Title: 8-iso-PGF2a

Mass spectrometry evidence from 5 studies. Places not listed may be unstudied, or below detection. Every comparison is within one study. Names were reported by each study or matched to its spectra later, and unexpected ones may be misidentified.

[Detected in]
• blood serum (Mus musculus): 3 studies
• blood plasma (Homo sapiens): 1 study
• amniotic fluid (Homo sapiens): 1 study
• kidney cortex (Mus musculus): 1 study